# Homo sapiens MPC2, Mitochondrial pyruvate carrier 2 (entries 1 to 293 of 587)

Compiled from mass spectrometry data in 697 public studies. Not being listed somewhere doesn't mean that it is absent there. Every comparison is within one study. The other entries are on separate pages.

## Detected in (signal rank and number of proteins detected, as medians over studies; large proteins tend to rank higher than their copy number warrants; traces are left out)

right ventricle myocardium	rank 150 of 2600 (1 study)
sperm	rank 290 of 4500 (6 studies, 100 to 920)
interventricular septum	rank 390 of 5400 (1 study)
right atrial appendage	rank 360 of 3900 (1 study)
NCI-H660 cells	rank 610 of 9500 (1 study)
left ventricle myocardium	rank 340 of 2700 (2 studies, 260 to 420)
left ventricle	rank 480 of 5000 (5 studies, 290 to 710)
BE(2)-C cells	rank 630 of 7400 (1 study)
Merkel cell carcinoma xenograft tumor (Homo sapiens with Mus musculus)	rank 800 of 11000 (1 study)
induced hepatocytes	rank 600 of 5900 (1 study)
primary hepatocytes	rank 560 of 4900 (3 studies, 290 to 590)
heart	rank 470 of 3100 (4 studies, 340 to 900)
hepatocytes	rank 520 of 3500 (7 studies, 270 to 1700)
semen	rank 370 of 1800 (1 study)
temporal cortex	rank 660 of 4800 (2 studies, 660 to 670)
brainstem	rank 620 of 4000 (1 study)
Purkinje cells	rank 570 of 3400 (1 study)
kidney cortex	rank 680 of 4600 (2 studies, 620 to 750)
hepatocyte spheroids	rank 600 of 3200 (3 studies, 310 to 650)
HMy2.C1R cells	rank 1000 of 7700 (1 study)
jejunal enterocytes	rank 900 of 6200 (1 study)
brain	rank 850 of 5100 (3 studies, 820 to 1900)
H460 cells	rank 980 of 6500 (1 study)
adipocytes	rank 750 of 3700 (2 studies, 530 to 970)
left atrium	rank 920 of 5300 (1 study)
HepaRG cells	rank 600 of 2200 (3 studies, 530 to 780)
cerebellum	rank 810 of 3700 (4 studies, 580 to 1100)
myocardium	rank 710 of 2800 (1 study)
prostate cancer organoids	rank 1200 of 7100 (1 study)
OV231 cells	rank 1200 of 7200 (1 study)
bile duct	rank 950 of 4600 (1 study)
MEG-01 cells	rank 1200 of 7300 (2 studies, 720 to 1700)
MDA-MB-415 cells	rank 910 of 4000 (1 study)
skeletal muscle fibers	rank 640 of 2000 (5 studies, 330 to 1300)
occipital artery	rank 970 of 4200 (1 study)
CA1 region of hippocampus	rank 1100 of 5300 (1 study)
liver	rank 1100 of 4700 (19 studies, middle half 630 to 1400)
iPSC-derived endothelial cells	rank 1300 of 6700 (1 study)
entorhinal cortex	rank 1100 of 4800 (1 study)
perirhinal cortex	rank 1200 of 4900 (1 study)
valve interstitial cells	rank 1500 of 7600 (1 study)
neurons	rank 1300 of 5800 (1 study)
heart left ventricle	rank 950 of 3100 (5 studies, 270 to 1200)
Hep3B2.1-7 cells	rank 1400 of 6600 (1 study)
skeletal muscle	rank 850 of 2400 (13 studies, middle half 680 to 1000)
double-positive cells	rank 1300 of 5800 (1 study)
TT cells	rank 1600 of 8100 (1 study)
right atrium	rank 1300 of 5200 (2 studies, 1200 to 1400)
teratoma	rank 1100 of 3400 (1 study)
hepatic stellate cells	rank 1500 of 6400 (1 study)
anterior lens capsule	rank 1300 of 5500 (1 study)
thyroid	rank 860 of 2200 (1 study)
cardiac organoids	rank 1300 of 5200 (2 studies, 1200 to 1500)
microglia	rank 1600 of 7200 (1 study)
Huh1 cells	rank 1500 of 5900 (2 studies, 1100 to 1900)
bone marrow plasma cells	rank 1200 of 3900 (1 study)
visceral adipose tissue	rank 940 of 2300 (1 study)
jejunal mucosa	rank 1600 of 6400 (1 study)
iPSC-derived midbrain dopaminergic neurons	rank 1600 of 6800 (2 studies, 1100 to 2200)
temporal artery	rank 1300 of 4200 (1 study)
platelets	rank 1200 of 3800 (2 studies, 1200 to 1300)
diffuse intrinsic pontine glioma cells	rank 1000 of 2600 (1 study)
SK-BR-3 cells	rank 1300 of 4400 (2 studies, 1300 to 1400)
cultured adipocytes	rank 1600 of 6000 (1 study)
iPSC-derived dopaminergic neurons	rank 1900 of 8800 (1 study)
glioma stem cells	rank 1800 of 7000 (3 studies, 1100 to 3500)
kidney tubulointerstitium	rank 1800 of 6800 (1 study)
intestinal organoid monolayers (Homo sapiens with microbial community)	rank 1700 of 6300 (1 study)
cerebral cortex	rank 1600 of 5500 (5 studies, 950 to 2200)
meningioma	rank 1000 of 2100 (1 study)
2-cell embryo	rank 1700 of 6100 (1 study)
craniopharyngioma	rank 1300 of 3600 (1 study)
liver spheroids	rank 1300 of 3700 (2 studies, 530 to 2100)
skin tumor	rank 1800 of 6500 (1 study)
hippocampus	rank 1600 of 4800 (3 studies, 1100 to 1900)
THP-1 cells	rank 1600 of 5100 (7 studies, 500 to 3600)
articular chondrocytes	rank 1900 of 7200 (1 study)
kidney	rank 1300 of 3200 (7 studies, 510 to 2600)
MM.1S cells	rank 1900 of 6800 (3 studies, 1200 to 4900)
paraganglioma	rank 1300 of 3500 (1 study)
Huh-7 Lunet cells	rank 1200 of 2700 (1 study)
OV81.2 cells	rank 1900 of 7200 (1 study)
HepG2 cells	rank 2000 of 7200 (15 studies, middle half 1400 to 2400)
esophagus	rank 1800 of 6000 (1 study)
olfactory bulb	rank 1300 of 3000 (2 studies, 790 to 1800)
LS174T cells	rank 1800 of 6000 (1 study)
MV4-11 cells	rank 1900 of 6700 (5 studies, 1900 to 3500)
jejunal enteroids	rank 1900 of 6700 (1 study)
parietal cortex	rank 1400 of 3700 (1 study)
germinal vesicle oocytes	rank 1800 of 6000 (1 study)
cardiac microtissue	rank 1400 of 3300 (1 study)
T-REx-293 cells	rank 2000 of 7100 (2 studies, 2000 to 2100)
SW1463 cells	rank 2300 of 8600 (1 study)
LGG275 astrocytoma cells	rank 1800 of 5300 (1 study)
liver metastasis	rank 2000 of 7000 (1 study)
NUGC-4 cells	rank 1200 of 2300 (1 study)
HCC1937 cells	rank 1600 of 4100 (1 study)
bronchoalveolar lavage fluid	rank 1700 of 4600 (1 study)
HSMM-C3 cells	rank 1600 of 4100 (1 study)
cultured cancer cells	rank 2300 of 8300 (1 study)
colorectal cancer organoids	rank 2000 of 6300 (2 studies, 1500 to 2500)
white matter	rank 1800 of 5200 (2 studies, 1700 to 1900)
THP-1 macrophages	rank 1800 of 4900 (7 studies, 680 to 3500)
dentate gyrus	rank 1800 of 4900 (1 study)
HEK293 Flp-In cells	rank 2300 of 8400 (1 study)
exocrine pancreas	rank 1900 of 5800 (2 studies, 1400 to 2500)
glioblastoma stem cells	rank 1400 of 2900 (2 studies, 1000 to 1700)
patient-derived glioblastoma cells	rank 1600 of 4100 (1 study)
LNCaP cells	rank 2100 of 6300 (5 studies, 1200 to 3900)
iPSC-derived cardiomyocytes	rank 1800 of 4600 (6 studies, 610 to 4100)
monocyte-derived macrophages	rank 2000 of 5700 (6 studies, 1100 to 2600)
subcutaneous adipose tissue	rank 1600 of 3900 (3 studies, 840 to 2900)
T47D cells	rank 1600 of 3800 (7 studies, 1200 to 3000)
HEK293 cells	rank 2200 of 6900 (33 studies, middle half 1900 to 3300)
H441 cells	rank 2300 of 7700 (2 studies, 2000 to 2600)
neural progenitor cells	rank 2200 of 6700 (2 studies, 1600 to 2700)
amygdala	rank 1100 of 1700 (1 study)
C3A cells	rank 1600 of 3400 (1 study)
dermal fibroblasts	rank 2000 of 5800 (6 studies, 1500 to 3500)
3D bone model	rank 1500 of 3300 (1 study)
SUM159PT cells	rank 2000 of 5600 (2 studies, 1100 to 2900)
colon	rank 1800 of 4400 (3 studies, 1100 to 1900)
olfactory mucosa	rank 1600 of 3300 (1 study)
mesenchymal stem cells	rank 1400 of 2700 (1 study)
MKL-1 cells (Homo sapiens with Merkel cell polyomavirus)	rank 1700 of 3900 (1 study)
glioblastoma primary cells	rank 1500 of 3200 (1 study)
substantia nigra	rank 2000 of 5200 (1 study)
monocyte-derived mature dendritic cells	rank 1700 of 3900 (1 study)
Huh7 cells (Homo sapiens with Severe acute respiratory syndrome coronavirus 2)	rank 2400 of 7600 (1 study)
iPSC-derived microglia	rank 1900 of 4800 (4 studies, 1100 to 2700)
H1299 cells	rank 2400 of 7500 (2 studies, 1700 to 3100)
KM12SM cells	rank 2300 of 6700 (1 study)
thoracic aorta	rank 2300 of 6800 (1 study)
enteroids	rank 2200 of 6300 (1 study)
OCI-AML2 cells	rank 1900 of 4400 (1 study)
Ramos cells	rank 2100 of 5400 (4 studies, 1400 to 3300)
Ewing sarcoma cells	rank 2400 of 7300 (1 study)
iPSC-derived macrophages	rank 1900 of 4500 (4 studies, 550 to 3600)
MKN45 cells	rank 1400 of 2400 (1 study)
SW480 cells	rank 2700 of 8800 (2 studies, 2400 to 3000)
soleus muscle	rank 2000 of 4700 (2 studies, 1400 to 2500)
MOLM-13 cells	rank 2300 of 6600 (2 studies, 1100 to 3500)
patient-derived tumoroids	rank 2300 of 6600 (1 study)
Huh7 cells (Homo sapiens with SARS coronavirus)	rank 2300 of 6500 (1 study)
SCC-25 cells	rank 1600 of 3300 (1 study)
Huh7 xenograft tumor (Homo sapiens with Mus musculus)	rank 1900 of 4400 (1 study)
AMO-1 cells	rank 2100 of 5300 (1 study)
RH36 cells	rank 1900 of 4300 (1 study)
RC-K8 cells	rank 2600 of 7800 (1 study)
peripheral blood leukocytes	rank 1900 of 4100 (1 study)
mature monocyte-derived dendritic cells	rank 1800 of 3800 (1 study)
A673 cells	rank 2300 of 6300 (1 study)
Calu-3 cells	rank 2500 of 7400 (2 studies, 1700 to 3300)
intermediate monocytes	rank 1900 of 4100 (1 study)
stem cell-derived cardiomyocyte aggregates	rank 1900 of 4000 (1 study)
SNU-423 cells	rank 2400 of 6600 (1 study)
Huh7 cells	rank 2600 of 7300 (10 studies, middle half 1100 to 3200)
rectal cancer	rank 1900 of 4000 (1 study)
HEK293T cells	rank 2400 of 6400 (26 studies, middle half 1900 to 3700)
skin organoid epidermis	rank 2500 of 7100 (1 study)
synovial fibroblasts	rank 2400 of 6000 (1 study)
N/TERT-1 keratinocytes	rank 2500 of 6900 (1 study)
hepatocyte-like cells	rank 1800 of 3300 (1 study)
femoral artery	rank 1900 of 3600 (1 study)
premotor cortex	rank 1900 of 3700 (1 study)
adrenal gland	rank 2400 of 6300 (3 studies, 210 to 3800)
macrophages	rank 1900 of 3900 (1 study)
fibroblasts	rank 2400 of 6200 (2 studies, 2000 to 2800)
293T cells	rank 2300 of 5400 (2 studies, 1500 to 3100)
alveolar type 2 epithelial cells	rank 1600 of 2600 (1 study)
K562 cells	rank 2400 of 6200 (17 studies, middle half 1800 to 2800)
BT-20 cells	rank 2400 of 6000 (2 studies, 1100 to 3700)
QH cells	rank 1900 of 3500 (1 study)
Calu-3 cells (Homo sapiens with Severe acute respiratory syndrome coronavirus 2)	rank 2700 of 7400 (4 studies, 920 to 3900)
THP-1 cells (Homo sapiens with Semliki Forest virus)	rank 2200 of 4900 (1 study)
SaOS-2 cells	rank 2600 of 7000 (1 study)
HL-60 cells	rank 2300 of 5400 (3 studies, 1000 to 3300)
MCF10A cells	rank 2700 of 7200 (5 studies, 2200 to 3900)
colon goblet cells	rank 2600 of 6800 (1 study)
iPSC-derived neurons	rank 2800 of 7500 (4 studies, 1700 to 4500)
sensorimotor cortex	rank 1800 of 3200 (1 study)
NB1 cells	rank 2900 of 8300 (2 studies, 2700 to 3100)
NCI-H1975 cells	rank 2900 of 7900 (1 study)
leukemic stem/progenitor cells	rank 2800 of 7800 (1 study)
liver endothelial cells	rank 3000 of 8400 (1 study)
pancreatic islets	rank 2700 of 6900 (1 study)
KM12 cells	rank 2400 of 5500 (2 studies, 1900 to 2800)
metastatic pancreatic ductal adenocarcinoma tumor	rank 2700 of 7000 (1 study)
AML blasts	rank 2500 of 5800 (2 studies, 1800 to 3100)
sonicate fluid	rank 1700 of 2700 (1 study)
WaGa cells (Homo sapiens with Merkel cell polyomavirus)	rank 2100 of 4200 (1 study)
colon mucosa	rank 2200 of 4600 (2 studies, 1900 to 2500)
bone marrow mesenchymal stromal cells	rank 2500 of 5800 (1 study)
mobilized peripheral blood CD34+ cells	rank 3000 of 8300 (1 study)
left atrial appendage	rank 1500 of 2200 (1 study)
ERα-CALUX cells	rank 2200 of 4700 (1 study)
myospheres	rank 1600 of 2500 (1 study)
RD cells	rank 2900 of 7700 (2 studies, 2300 to 3400)
KARPAS-45 cells	rank 1900 of 3400 (1 study)
glioblastoma cells	rank 2800 of 7200 (3 studies, 2600 to 4100)
liver sinusoidal endothelial cells	rank 2700 of 6800 (1 study)
kidney organoids	rank 2100 of 4200 (1 study)
monocyte-derived mature dendritic cells (Homo sapiens with Human alphaherpesvirus 1)	rank 2100 of 3900 (1 study)
SK-N-BE(2) cells (Homo sapiens with Human alphaherpesvirus 3)	rank 2500 of 5600 (1 study)
colorectal tumor	rank 2600 of 6100 (3 studies, 2400 to 3800)
meninges	rank 1600 of 2400 (1 study)
iris	rank 1800 of 2800 (1 study)
PeTa cells	rank 2000 of 3700 (1 study)
acute myeloid leukemia cells	rank 2200 of 4300 (1 study)
testis	rank 2600 of 5700 (1 study)
Huh7 cells (Homo sapiens with MERS coronavirus)	rank 2800 of 6900 (1 study)
HT-29 cells	rank 3000 of 7500 (3 studies, 870 to 4600)
KM12L4a cells	rank 2600 of 5600 (1 study)
VCaP cells	rank 2700 of 6300 (2 studies, 2100 to 3300)
AML cells	rank 2600 of 5800 (4 studies, 930 to 3600)
AGS cells	rank 2800 of 6500 (2 studies, 2400 to 3100)
aortic endothelial cells	rank 3200 of 8600 (1 study)
SU-DIPGXIII cells	rank 1800 of 2600 (1 study)
cortical organoids	rank 2400 of 4900 (4 studies, 2200 to 2600)
DLD-1 cells	rank 3300 of 8900 (3 studies, 2600 to 3500)
HFF-1 cells (Homo sapiens with Human betaherpesvirus 5)	rank 2500 of 5100 (1 study)
BT-474 cells	rank 3100 of 7700 (2 studies, 2500 to 3600)
myotubes	rank 2100 of 3700 (2 studies, 1400 to 2800)
bladder cancer cell lines	rank 2400 of 4900 (1 study)
pancreas	rank 1800 of 2600 (3 studies, 1700 to 1800)
lymphoblastoid cells	rank 1800 of 2700 (1 study)
cancer-associated fibroblasts	rank 2900 of 6700 (2 studies, 2800 to 3000)
ALL-SIL cells	rank 2000 of 3300 (1 study)
telencephalic organoids	rank 2700 of 5900 (1 study)
cerebral organoids	rank 2900 of 6800 (5 studies, 1900 to 4900)
monocyte-derived mature dendritic cells (Homo sapiens with Human alphaherpesvirus 2)	rank 2200 of 3900 (1 study)
lung endothelial cells	rank 3300 of 8500 (1 study)
thyroid gland	rank 2300 of 4000 (1 study)
U-87 MG cells	rank 3200 of 7900 (2 studies, 1500 to 4800)
OE33 cells	rank 2600 of 5500 (1 study)
prostate cancer cells	rank 3500 of 9600 (1 study)
HFF-1 cells	rank 2600 of 5400 (3 studies, 1800 to 2700)
HT-1080 cells	rank 2900 of 6600 (2 studies, 2900 to 3000)
peripheral blood leukemia cells	rank 2700 of 5600 (3 studies, 2700 to 3100)
iPSC-derived astrocytes	rank 3000 of 6800 (4 studies, 1900 to 3400)
skin-derived mast cells	rank 2300 of 4100 (1 study)
astrocytes (Homo sapiens with Human immunodeficiency virus 1 with Severe acute respiratory syndrome coronavirus 2)	rank 2700 of 5600 (1 study)
COR-L24 cells	rank 3300 of 8500 (1 study)
cardiac endothelial cells	rank 3300 of 8400 (1 study)
blood outgrowth endothelial cells	rank 3300 of 8300 (1 study)
HSC-6 cells	rank 2100 of 3200 (1 study)
293T cells (Homo sapiens with Severe acute respiratory syndrome coronavirus 2)	rank 3200 of 7600 (1 study)
A549 cells	rank 3200 of 7700 (6 studies, 1000 to 5100)
middle temporal gyrus	rank 2100 of 3200 (1 study)
pancreatic duct-like organoids	rank 2400 of 4200 (1 study)
MDA-MB-468 cells	rank 2900 of 6200 (4 studies, 2000 to 3500)
muscle-tendon tissue	rank 2000 of 3000 (1 study)
IGROV1 cells	rank 2600 of 5200 (1 study)
U2OS cells	rank 3000 of 6700 (10 studies, middle half 2500 to 4100)
ovarian tumor	rank 3200 of 7700 (2 studies, 3200 to 3300)
PSN1 cells	rank 3500 of 8900 (1 study)
brain endothelial cells	rank 3400 of 8500 (1 study)
CD4+ T cells	rank 3300 of 7700 (2 studies, 1700 to 4800)
motor cortex	rank 2100 of 3000 (1 study)
OCI-Ly1 cells	rank 3300 of 7900 (1 study)
kidney endothelial cells	rank 3500 of 8500 (1 study)
frontal cortex	rank 2300 of 3700 (3 studies, 2000 to 2800)
pancreatic cancer cells	rank 3000 of 6300 (3 studies, 1800 to 3000)
high-grade glioma	rank 2600 of 4600 (1 study)
HaCaT cells	rank 3500 of 8400 (3 studies, 690 to 5300)
placenta barrier model	rank 3200 of 7000 (1 study)
MIA PaCa-2 cells	rank 2900 of 5600 (6 studies, 1000 to 3800)
HepAD38 cells	rank 2500 of 4400 (1 study)
pluripotent stem cells	rank 2900 of 5600 (1 study)
nasal mucosa	rank 2400 of 4000 (1 study)
OE19 cells	rank 2200 of 3200 (1 study)
vertebra	rank 2900 of 5700 (1 study)
SeAx cells	rank 2300 of 3500 (1 study)
exocrine pancreas parenchyma	rank 3000 of 5900 (1 study)
LS180 cells	rank 4000 of 11000 (1 study)
astrocytes (Homo sapiens with Severe acute respiratory syndrome coronavirus 2)	rank 2900 of 5600 (1 study)
PEO1 cells	rank 3100 of 6300 (1 study)
blood	rank 2300 of 3400 (1 study)
SK-N-BE(2) cells	rank 3200 of 6600 (2 studies, 2200 to 4100)
hepatic progenitor cells	rank 2300 of 3400 (1 study)
mature monocyte-derived dendritic cells (Homo sapiens with human herpesvirus 1)	rank 2400 of 3800 (1 study)
Jurkat cells	rank 3200 of 6500 (9 studies, middle half 2600 to 3600)
pancreatic tumor	rank 3400 of 7600 (1 study)
P12-ICHIKAWA cells	rank 2300 of 3300 (1 study)
U937 cells	rank 2900 of 5400 (4 studies, 1600 to 4200)
OVCAR-3 cells	rank 3700 of 8700 (2 studies, 2500 to 4900)
SEM cells	rank 3600 of 8100 (1 study)
peripheral blood AML blasts	rank 3000 of 5500 (1 study)
pheochromocytoma cells	rank 2400 of 3600 (1 study)
SH-SY5Y cells	rank 3700 of 8400 (7 studies, 1700 to 6500)
CuFi-5 cells	rank 2400 of 3700 (1 study)
EGI-1 cells	rank 3100 of 5800 (1 study)
HCT-15 cells	rank 3000 of 5400 (1 study)